## Total proteome of frontal cortex from 10-week-old wild-type mice [1-424 of 4243]

Frontal cortex was taken from young adult male wild-type mice and lysed in detergent. Whole-tissue protein was digested with trypsin and measured by label-free mass spectrometry. The samples are the young reference point of an aging study that also used mice lacking cystathionine gamma-lyase (CSE) or 3-mercaptopyruvate sulfurtransferase (MPST), two enzymes that make hydrogen sulfide.

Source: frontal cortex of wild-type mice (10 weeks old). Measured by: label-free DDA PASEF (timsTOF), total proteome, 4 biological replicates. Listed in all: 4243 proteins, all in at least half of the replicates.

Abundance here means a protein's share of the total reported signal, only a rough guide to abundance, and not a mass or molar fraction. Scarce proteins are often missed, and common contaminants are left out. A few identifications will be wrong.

- Mbp: 25000 ppm
- Gapdh: 18000 ppm
- Atp5f1b: 13000 ppm
- Ppia: 10000 ppm
- Eef1a1: 9900 ppm
- Ckb: 9300 ppm
- Mdh2: 9000 ppm
- Atp5f1a: 8700 ppm
- Aldoa: 8000 ppm
- Mdh1: 7900 ppm
- Tubb5: 7700 ppm
- Atp1b1: 7700 ppm
- Hspa8: 7000 ppm
- Dpysl2: 6700 ppm
- Tubb4a: 5500 ppm
- Vdac1: 5500 ppm
- Gnao1: 5200 ppm
- Syn1: 4900 ppm
- Pkm: 4800 ppm
- Aco2: 4700 ppm
- Sptbn1: 4700 ppm
- H4c1: 4700 ppm
- Trim3: 4600 ppm
- Cnp: 4500 ppm
- Snap25: 4500 ppm
- Tubb2a: 4500 ppm
- Ywhae: 4500 ppm
- Snca: 4300 ppm
- Ywhaz: 4100 ppm
- Pebp1: 4100 ppm
- Atp1a3: 4100 ppm
- Pgk1: 4000 ppm
- Cfl1: 4000 ppm
- Vamp2: 3800 ppm
- Syn2: 3700 ppm
- Sncb: 3700 ppm
- Tpi1: 3600 ppm
- Got1: 3600 ppm
- Ywhag: 3500 ppm
- Glul: 3400 ppm
- Camk2a: 3300 ppm
- Cltc: 3200 ppm
- Slc1a2: 3200 ppm
- Thy1: 3100 ppm
- Nsf: 3100 ppm
- Stxbp1: 3100 ppm
- Atp5pd: 3000 ppm
- Cox4i1: 3000 ppm
- Atp6v1a: 3000 ppm
- Tuba4a: 2900 ppm
- Pgam1: 2900 ppm
- Gap43: 2800 ppm
- Sptan1: 2800 ppm
- Tubb3: 2800 ppm
- Actb: 2800 ppm
- Lamc1: 2800 ppm
- Hspd1: 2700 ppm
- Stx1b: 2600 ppm
- Got2: 2600 ppm
- Padi2: 2600 ppm
- Gnb1: 2500 ppm
- Eno1: 2500 ppm
- Nefl: 2500 ppm
- Atp5po: 2500 ppm
- Aldoc: 2500 ppm
- Actg1: 2500 ppm
- Vdac2: 2400 ppm
- Uchl1: 2400 ppm
- Atp1a1: 2400 ppm
- Ina: 2400 ppm
- Prdx5: 2400 ppm
- Gmfb: 2400 ppm
- Hnrnpa2b1: 2300 ppm
- Slc25a3: 2300 ppm
- Gsn: 2200 ppm
- Cadps2: 2200 ppm
- Uqcrc2: 2200 ppm
- Dnm1: 2200 ppm
- Alb: 2200 ppm
- Ckmt1: 2200 ppm
- Syt1: 2200 ppm
- Pacsin1: 2200 ppm
- Cox6b1: 2200 ppm
- Nefm: 2100 ppm
- Hspe1: 2100 ppm
- Tppp: 2100 ppm
- Atp1a2: 2100 ppm
- Acat1: 2100 ppm
- Eno2: 2000 ppm
- Blvrb: 2000 ppm
- Glud1: 2000 ppm
- Atp5mg: 2000 ppm
- Jak2: 2000 ppm
- Ak5: 1900 ppm
- Atp1b2: 1900 ppm
- Sh3gl2: 1900 ppm
- Park7: 1900 ppm
- Atp6v1b2: 1900 ppm
- Cs: 1900 ppm
- Mapt: 1900 ppm
- Atp5me: 1900 ppm
- Prdx2: 1900 ppm
- Atp6v1g2: 1800 ppm
- Hsp90ab1: 1800 ppm
- Actbl2: 1800 ppm
- Uqcrb: 1800 ppm
- Slc25a12: 1700 ppm
- Cox5a: 1700 ppm
- Lsamp: 1700 ppm
- Tnr: 1700 ppm
- Arhgdia: 1600 ppm
- Naca: 1600 ppm
- Fkbp1a: 1600 ppm
- Cntn1: 1600 ppm
- Dld: 1600 ppm
- Uqcrc1: 1600 ppm
- Atp6v1e1: 1600 ppm
- Pdhb: 1600 ppm
- Ppp3ca: 1600 ppm
- Camk2b: 1600 ppm
- Tubb6: 1600 ppm
- Map6: 1600 ppm
- Plp1: 1500 ppm
- Atp5f1c: 1500 ppm
- Atp6v0a1: 1500 ppm
- Septin7: 1500 ppm
- Ncam1: 1500 ppm
- Gpi: 1400 ppm
- Gdi1: 1400 ppm
- Qars1: 1400 ppm
- Septin5: 1400 ppm
- Ldhb: 1400 ppm
- Prdx6: 1300 ppm
- Vim: 1300 ppm
- Hk1: 1300 ppm
- Hsp90aa1: 1300 ppm
- Snap91: 1300 ppm
- Nadk2: 1300 ppm
- Cycs: 1300 ppm
- Magi2: 1300 ppm
- Cyc1: 1200 ppm
- Rbm14: 1200 ppm
- Cse1l: 1200 ppm
- Epb41l2: 1200 ppm
- Uba1: 1200 ppm
- Sirpa: 1200 ppm
- Myh14: 1200 ppm
- Stx1a: 1200 ppm
- Tkt: 1200 ppm
- Pdha1: 1200 ppm
- Map2: 1200 ppm
- Hint1: 1200 ppm
- Ywhah: 1200 ppm
- Stmn1: 1100 ppm
- Atp6v1h: 1100 ppm
- Hnrnpk: 1100 ppm
- Crym: 1100 ppm
- Sfxn3: 1100 ppm
- Ntm: 1100 ppm
- Mtco2: 1100 ppm
- Hspa9: 1100 ppm
- Idh3a: 1100 ppm
- Hspa5: 1100 ppm
- Pura: 1100 ppm
- Vcp: 1100 ppm
- Crmp1: 1100 ppm
- Cpe: 1100 ppm
- Epb41l1: 1000 ppm
- Ppp2r5e: 1000 ppm
- Ube2n: 1000 ppm
- Map1b: 1000 ppm
- Ppp2r1a: 1000 ppm
- Ca2: 1000 ppm
- Myo5a: 1000 ppm
- Eci3: 1000 ppm
- Pfn2: 1000 ppm
- Cox5b: 1000 ppm
- Calr: 1000 ppm
- Ak1: 1000 ppm
- Capza2: 990 ppm
- Pfn1: 990 ppm
- Glrx3: 990 ppm
- Tubb4b: 990 ppm
- Suclg1: 990 ppm
- Vsnl1: 980 ppm
- Rab3a: 980 ppm
- Ndrg2: 980 ppm
- Add1: 970 ppm
- Cap1: 970 ppm
- Igsf8: 960 ppm
- Vdac3: 960 ppm
- Ndufb10: 960 ppm
- Hnrnpa3: 960 ppm
- Dync1h1: 950 ppm
- Nfasc: 950 ppm
- Actn3: 940 ppm
- H1-4: 940 ppm
- Sema7a: 930 ppm
- Gstp1: 930 ppm
- Dlat: 930 ppm
- Hnrnpa1: 930 ppm
- Mif: 920 ppm
- Fh: 910 ppm
- Atp5pb: 910 ppm
- Kiaa0513: 900 ppm
- Sdr39u1: 900 ppm
- Prdx1: 900 ppm
- Immt: 890 ppm
- Cadm2: 890 ppm
- Cadm3: 890 ppm
- Map1a: 870 ppm
- Eef1a2: 860 ppm
- Abat: 850 ppm
- Cdc42bpg: 850 ppm
- Gfap: 850 ppm
- Mog: 850 ppm
- Aak1: 840 ppm
- Slc3a2: 840 ppm
- Ndufs1: 840 ppm
- Ndufa8: 840 ppm
- Scrn1: 830 ppm
- Aldh5a1: 830 ppm
- Ap2b1: 830 ppm
- Amph: 830 ppm
- Syp: 820 ppm
- Gstm1: 820 ppm
- Atp2b2: 820 ppm
- Crip2: 810 ppm
- Negr1: 810 ppm
- Dbi: 800 ppm
- Rab1a: 800 ppm
- Napg: 800 ppm
- Pdxk: 800 ppm
- Sirt2: 800 ppm
- Hgs: 800 ppm
- Bin1: 790 ppm
- Ndufv2: 780 ppm
- Asphd2: 780 ppm
- Septin11: 770 ppm
- Prkca: 770 ppm
- Eef2: 760 ppm
- Stip1: 750 ppm
- Prkar2b: 750 ppm
- Epb41l3: 750 ppm
- Camkv: 750 ppm
- Dmxl2: 750 ppm
- Cp: 740 ppm
- Atp2b1: 740 ppm
- Nptn: 730 ppm
- Ddah1: 730 ppm
- Coro1a: 730 ppm
- Ncl: 730 ppm
- Uqcrfs1: 730 ppm
- Acot7: 730 ppm
- Rtn3: 720 ppm
- Capzb: 720 ppm
- Tcp1: 720 ppm
- Gnai1: 720 ppm
- Eif4h: 720 ppm
- Gnaq: 710 ppm
- Pdia3: 710 ppm
- Mtor: 710 ppm
- Sod2: 700 ppm
- Slc6a1: 700 ppm
- Atp5mf: 690 ppm
- Arhgap26: 690 ppm
- Nceh1: 690 ppm
- Psd3: 690 ppm
- Phb1: 690 ppm
- Gpd2: 690 ppm
- Slc25a22: 690 ppm
- Ywhab: 690 ppm
- Gda: 680 ppm
- Tagln3: 680 ppm
- Oxct1: 680 ppm
- Ndufs3: 680 ppm
- Srcin1: 670 ppm
- Csrp1: 670 ppm
- Atp6v0d1: 670 ppm
- Septin3: 660 ppm
- Gphn: 650 ppm
- Usp5: 650 ppm
- Tufm: 650 ppm
- Add2: 650 ppm
- Ndufa4: 640 ppm
- Macf1: 640 ppm
- H2ac25: 630 ppm
- Slc25a5: 630 ppm
- Gdi2: 630 ppm
- Matr3: 630 ppm
- Slc1a3: 620 ppm
- Plec: 620 ppm
- Hspa4: 620 ppm
- Ndufa7: 620 ppm
- Synpo: 620 ppm
- Hnrnpu: 620 ppm
- Bsn: 620 ppm
- Prrt2: 620 ppm
- Iqsec1: 620 ppm
- Prkcg: 610 ppm
- Eef1g: 610 ppm
- Tubb2b: 610 ppm
- Mapre2: 610 ppm
- Septin6: 600 ppm
- Itpka: 600 ppm
- Prkcb: 600 ppm
- Cox6c: 600 ppm
- Atp6v1d: 600 ppm
- Necap1: 600 ppm
- Ndufa2: 600 ppm
- Atp6v1g1: 600 ppm
- Syngap1: 600 ppm
- Scamp1: 590 ppm
- Srsf6: 590 ppm
- Mtcl1: 590 ppm
- Ank2: 590 ppm
- Apoa1: 590 ppm
- Cask: 590 ppm
- Dnajc5: 590 ppm
- Ap2m1: 590 ppm
- Ptprz1: 580 ppm
- Dpysl5: 580 ppm
- Rab1b: 580 ppm
- Dlst: 580 ppm
- Ldha: 570 ppm
- Napb: 570 ppm
- Phb2: 570 ppm
- Ngb: 570 ppm
- Myo1d: 570 ppm
- Sar1a: 570 ppm
- Rmdn3: 560 ppm
- Aldh9a1: 560 ppm
- Anxa5: 560 ppm
- Rab14: 560 ppm
- Synj1: 560 ppm
- Atp6v1f: 560 ppm
- Rpl7: 560 ppm
- Rab2a: 550 ppm
- Dbn1: 550 ppm
- Slc5a7: 550 ppm
- Mapk1: 550 ppm
- Actn1: 540 ppm
- Gls: 540 ppm
- Sbf1: 540 ppm
- Rtn4: 540 ppm
- Atp2a2: 540 ppm
- Dctn2: 540 ppm
- Dlg4: 540 ppm
- Purb: 540 ppm
- Rab7a: 530 ppm
- Gnai2: 530 ppm
- Hnrnpd: 530 ppm
- Baiap2: 530 ppm
- Cap2: 530 ppm
- Akr1a1: 530 ppm
- Rpsa: 520 ppm
- Pdhx: 520 ppm
- Mal2: 520 ppm
- H2ac20: 520 ppm
- Nefh: 520 ppm
- Arpc4: 520 ppm
- Canx: 510 ppm
- Pfkm: 510 ppm
- Rtn1: 510 ppm
- Sv2a: 510 ppm
- Dlg1: 510 ppm
- Tmod2: 510 ppm
- Atp6v1c1: 510 ppm
- Psmd1: 500 ppm
- Ndufa10: 500 ppm
- Cbr1: 500 ppm
- Myh10: 500 ppm
- Vcpip1: 500 ppm
- Coro1c: 490 ppm
- Ndufs6: 490 ppm
- Vcl: 490 ppm
- Sdha: 490 ppm
- Qdpr: 490 ppm
- Inpp4a: 490 ppm
- Mapre3: 490 ppm
- Ogdh: 490 ppm
- Ank3: 480 ppm
- Echs1: 480 ppm
- Hspa2: 480 ppm
- Tppp3: 480 ppm
- Tomm70: 470 ppm
- Slc8a2: 470 ppm
- Cnrip1: 470 ppm
- Nnt: 470 ppm
- Rps6: 470 ppm
- Tpm3: 470 ppm
- Nrcam: 470 ppm
- Cct5: 470 ppm
- Gripap1: 470 ppm
- Ndufa9: 460 ppm
- Gatd3: 460 ppm
- Cend1: 460 ppm
- Apoe: 460 ppm
- Wdr1: 460 ppm
- Sucla2: 460 ppm
- Kgd4: 460 ppm
- Rab6b: 460 ppm
- Asrgl1: 460 ppm
- Tpt1: 460 ppm
- Slc17a1: 460 ppm
- Dpysl3: 460 ppm
- Ppp1r1b: 460 ppm
- Camk2d: 450 ppm
- Ran: 450 ppm
- Hnrnpl: 450 ppm
- Cdc42ep4: 450 ppm
- Phf24: 450 ppm
- Dstn: 440 ppm
- Stam: 440 ppm
- Dpysl4: 440 ppm
- Ndufb4: 440 ppm
- Adss1: 440 ppm
- Hspa4l: 440 ppm
- Gpm6b: 440 ppm
- Ndufs2: 440 ppm
- Sdcbp: 430 ppm
- Eif4a2: 430 ppm
- Map7d2: 430 ppm
- Slc25a4: 430 ppm

The most abundant proteins reflect the main cell types of cortex: myelin basic protein and CNPase from oligodendrocytes, synaptic vesicle proteins such as synapsins, SNAP-25, VAMP2 and alpha-synuclein from neurons, and glutamine synthetase and the glutamate transporter EAAT2 (Slc1a2) from astrocytes. Glycolytic and mitochondrial ATP synthase subunits are also prominent, as expected for energy-hungry brain tissue.